Sus scrofa NEFL Neurofilament light polypeptide [ENSSSCP00000010302.2]

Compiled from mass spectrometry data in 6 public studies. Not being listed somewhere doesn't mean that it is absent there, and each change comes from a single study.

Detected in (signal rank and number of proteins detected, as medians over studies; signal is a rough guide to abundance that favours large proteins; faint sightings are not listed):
caudate nucleus [no. 27 of 5100 (1 study)]
cerebral cortex [no. 110 of 4600 (1 study)]
cerebral cortex [no. 25 of 44 (1 study)]
retina [no. 250 of 610 (1 study)]
longissimus dorsi muscle [no. 800 of 5100 (1 study)]
pituitary gland [no. 1700 of 6400 (1 study)]
pancreas [no. 3900 of 6900 (1 study)]

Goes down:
6 months vs 0 months old, large-body Lijiang pigs [longissimus dorsi muscle of large-body Lijiang pigs]: 4x (n=3)
6 months vs 0 months old, small-body Lijiang pigs [longissimus dorsi muscle of small-body Lijiang pigs]: 2.1x (n=3)